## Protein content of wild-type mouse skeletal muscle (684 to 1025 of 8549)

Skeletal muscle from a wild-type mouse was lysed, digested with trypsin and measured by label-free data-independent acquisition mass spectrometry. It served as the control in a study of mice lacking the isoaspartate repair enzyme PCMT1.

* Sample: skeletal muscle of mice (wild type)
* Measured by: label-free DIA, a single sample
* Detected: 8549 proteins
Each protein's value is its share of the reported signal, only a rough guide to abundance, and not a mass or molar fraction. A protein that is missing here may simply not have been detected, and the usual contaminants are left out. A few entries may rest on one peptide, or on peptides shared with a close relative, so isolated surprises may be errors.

* Ptpa	190 ppm
* Nexn	190 ppm
* Clpx	190 ppm
* Rpn1	190 ppm
* Npm1	190 ppm
* Cp	190 ppm
* Rnh1	190 ppm
* Dctn2	190 ppm
* Rab1a	190 ppm
* Cacna2d1	190 ppm
* Ube2d1	190 ppm
* Kpna4	190 ppm
* Hsp90aa1	190 ppm
* Camk2b	190 ppm
* Rps15	190 ppm
* Nap1l1	190 ppm
* Ndufa1	190 ppm
* Eif4a2	190 ppm
* Xpnpep1	190 ppm
* Tmed9	190 ppm
* Srsf2	190 ppm
* Ndufb11	190 ppm
* Ipo7	190 ppm
* Capn2	190 ppm
* Anxa1	190 ppm
* Rps5	190 ppm
* Prelp	180 ppm
* Cmbl	180 ppm
* Pdcd5	180 ppm
* Rpl9	180 ppm
* Prkab2	180 ppm
* Nme1	180 ppm
* Qdpr	180 ppm
* Gstm2	180 ppm
* Pcbp1	180 ppm
* Ube2m	180 ppm
* Postn	180 ppm
* Kars1	180 ppm
* Ubxn1	180 ppm
* Synpo2	180 ppm
* Ldhb	180 ppm
* Snx30	180 ppm
* Orai1	180 ppm
* Iars1	180 ppm
* Cavin2	180 ppm
* Hdhd2	180 ppm
* Igkc	180 ppm
* Kpnb1	180 ppm
* Fga	180 ppm
* Lmcd1	180 ppm
* Flna	180 ppm
* Ppif	180 ppm
* Cacnb1	180 ppm
* Rab18	180 ppm
* Tmco1	180 ppm
* Mtarc2	180 ppm
* Psmb4	180 ppm
* Pdk2	180 ppm
* Srp14	180 ppm
* Stat5b	170 ppm
* Nedd4	170 ppm
* Psmb3	170 ppm
* Gng5	170 ppm
* Ly6c1	170 ppm
* Atp1b3	170 ppm
* Hsdl2	170 ppm
* Lmnb2	170 ppm
* Napa	170 ppm
* Rpl29	170 ppm
* Cse1l	170 ppm
* Etf1	170 ppm
* Pde4dip	170 ppm
* Serpinf2	170 ppm
* H1-2	170 ppm
* Pgam1	170 ppm
* Fbln5	170 ppm
* Lgsn	170 ppm
* Eif3b	170 ppm
* Psap	170 ppm
* Ecpas	170 ppm
* Gsto1	170 ppm
* Mtco1	170 ppm
* Arpc4	170 ppm
* Clic1	170 ppm
* Nudc	170 ppm
* Ppp2cb	170 ppm
* Psmc4	170 ppm
* Txn	170 ppm
* Ddb1	170 ppm
* Fmod	170 ppm
* Hars1	170 ppm
* Serpinc1	170 ppm
* Mrpl12	170 ppm
* Apool	170 ppm
* Srsf1	170 ppm
* Anp32b	170 ppm
* Ehd3	160 ppm
* Cstb	160 ppm
* Psmc5	160 ppm
* Anxa3	160 ppm
* Mbp	160 ppm
* Nt5c3a	160 ppm
* Eif3k	160 ppm
* Usp5	160 ppm
* Esrp2	160 ppm
* Clybl	160 ppm
* Rpl37a	160 ppm
* Emsy	160 ppm
* Ap1b1	160 ppm
* Acp1	160 ppm
* Tmem109	160 ppm
* Nsfl1c	160 ppm
* Ddx1	160 ppm
* Cavin4	160 ppm
* Nampt	160 ppm
* Lrba	160 ppm
* Pura	160 ppm
* Bnip3	160 ppm
* Lancl2	160 ppm
* Denr	160 ppm
* Serbp1	160 ppm
* Zwilch	160 ppm
* Arcn1	160 ppm
* Ufm1	160 ppm
* Cops6	160 ppm
* Prr33	160 ppm
* Eif1	160 ppm
* Ndufb5	160 ppm
* Atl2	160 ppm
* Ppp1r3a	160 ppm
* Ddx39b	160 ppm
* Stt3b	160 ppm
* Tmcc3	160 ppm
* Nid1	160 ppm
* Ppid	160 ppm
* Mylk	160 ppm
* Tnni1	160 ppm
* Ighg1	160 ppm
* Cdh15	150 ppm
* Rmdn3	150 ppm
* Yars1	150 ppm
* Synpr	150 ppm
* Micos13	150 ppm
* Phpt1	150 ppm
* Slc2a4	150 ppm
* Klhl31	150 ppm
* Eif3a	150 ppm
* Ldhd	150 ppm
* Rad23b	150 ppm
* Clic4	150 ppm
* Pfdn6	150 ppm
* Aars1	150 ppm
* Fis1	150 ppm
* Abhd11	150 ppm
* Psmb1	150 ppm
* Tmem182	150 ppm
* Myoz1	150 ppm
* Tial1	150 ppm
* Pcca	150 ppm
* Ahsa1	150 ppm
* Eif3f	150 ppm
* Trap1	150 ppm
* Eif3m	150 ppm
* Rpl3	150 ppm
* Man1a2	150 ppm
* Eif4e	150 ppm
* Ckap4	150 ppm
* Gnaq	150 ppm
* Erp44	150 ppm
* Vars1	150 ppm
* Psmb5	150 ppm
* Myoz3	150 ppm
* Ndufb1	150 ppm
* Ncaph	150 ppm
* Cdv3	150 ppm
* Sgcg	150 ppm
* Spr	150 ppm
* Aco1	150 ppm
* Usp14	150 ppm
* Actn2	150 ppm
* Snx1	150 ppm
* Gc	150 ppm
* Cd9	150 ppm
* Strap	150 ppm
* Acot9	140 ppm
* Tomm70	140 ppm
* Hnrnph1	140 ppm
* Abce1	140 ppm
* Hibch	140 ppm
* Usp4	140 ppm
* Cyrib	140 ppm
* Mbnl1	140 ppm
* Eif3l	140 ppm
* Opa1	140 ppm
* Pole	140 ppm
* Pabpc1	140 ppm
* Endog	140 ppm
* Pfdn2	140 ppm
* Acaa1b	140 ppm
* Nol3	140 ppm
* Col2a1	140 ppm
* Ybx3	140 ppm
* Psmd4	140 ppm
* Taco1	140 ppm
* Fgg	140 ppm
* Farsb	140 ppm
* Crip2	140 ppm
* Lamc1	140 ppm
* Psmd8	140 ppm
* Pepd	140 ppm
* Rsu1	140 ppm
* Aimp1	140 ppm
* Rpl15	140 ppm
* Acta1	140 ppm
* Tmem11	140 ppm
* Apeh	140 ppm
* Ankrd11	140 ppm
* Ppa1	140 ppm
* Lonp1	140 ppm
* Dnaja4	140 ppm
* H2ac21	140 ppm
* Ptgr2	140 ppm
* Ppp1r12b	140 ppm
* Dnajb4	140 ppm
* Tmem43	140 ppm
* Grpel1	140 ppm
* Eif5	140 ppm
* Dstn	140 ppm
* Actn1	140 ppm
* Bcat2	140 ppm
* Uchl1	140 ppm
* Asap2	130 ppm
* Rbm3	130 ppm
* Mthfd1	130 ppm
* Gna12	130 ppm
* Hp1bp3	130 ppm
* Map2k3	130 ppm
* Tpp2	130 ppm
* Dynll1	130 ppm
* Phkg1	130 ppm
* Naa15	130 ppm
* Ywhah	130 ppm
* Prxl2b	130 ppm
* Tln2	130 ppm
* Coq4	130 ppm
* Acad8	130 ppm
* Tgm2	130 ppm
* Aamdc	130 ppm
* Mrps31	130 ppm
* Mat2b	130 ppm
* Ppp2r2a	130 ppm
* Rab5a	130 ppm
* Cand1	130 ppm
* Fbn1	130 ppm
* Tpd52l2	130 ppm
* Naxe	130 ppm
* Kif5c	130 ppm
* Mug1	130 ppm
* Hnrnpl	130 ppm
* Mtdh	130 ppm
* Coro1a	130 ppm
* Tfrc	130 ppm
* Ppa2	130 ppm
* Uchl5	130 ppm
* Dhx15	130 ppm
* Sdhd	130 ppm
* Lta4h	130 ppm
* Rbmxl1	130 ppm
* Ktn1	130 ppm
* Gnas	130 ppm
* Scaf1	130 ppm
* Acad9	130 ppm
* Ppp1r2	130 ppm
* Mt-Cyb	130 ppm
* Scrn3	130 ppm
* Ppp1ca	130 ppm
* Ilk	130 ppm
* Aqp1	130 ppm
* Pgd	130 ppm
* Ppp2ca	130 ppm
* Nono	130 ppm
* Dpysl3	130 ppm
* Ogt	130 ppm
* Copa	130 ppm
* Snrpd2	130 ppm
* Atp1b1	130 ppm
* Lman2	120 ppm
* Il1rap	120 ppm
* Nsun2	120 ppm
* Hnrnpa1	120 ppm
* Uchl3	120 ppm
* Mccc2	120 ppm
* Tmem233	120 ppm
* Eif3c	120 ppm
* Nrdc	120 ppm
* Dpp3	120 ppm
* Arpc2	120 ppm
* Plg	120 ppm
* Pdk4	120 ppm
* H3c2	120 ppm
* Hspg2	120 ppm
* Ostf1	120 ppm
* Tnni3	120 ppm
* Clip1	120 ppm
* Msi2	120 ppm
* Echs1	120 ppm
* Sh3bgr	120 ppm
* Tmem126a	120 ppm
* Capza2	120 ppm
* Txndc5	120 ppm
* Slc41a3	120 ppm
* Gsn	120 ppm
* Ddx5	120 ppm
* Akr7a2	120 ppm
* Csde1	120 ppm
* Snd1	120 ppm
* Metap1	120 ppm
* Eif4g2	120 ppm
* Cd2bp2	120 ppm
* Skp1	120 ppm
* Septin7	120 ppm
* Snx3	120 ppm
* Col1a1	120 ppm
* Blvrb	120 ppm
* Metap2	120 ppm
* Dhdh	120 ppm
* Mylk2	120 ppm
* Impa1	120 ppm
* Bzw2	120 ppm
* Cluh	120 ppm
* Lman1	120 ppm
* Snx2	120 ppm
* Rps24	120 ppm
* Atic	120 ppm
* Ptrhd1	120 ppm
* Dhrs7	120 ppm
* Hagh	120 ppm
* Grb2	120 ppm
* Ubap2l	120 ppm
* Rps29	120 ppm
* Xpot	120 ppm
* Pgrmc2	120 ppm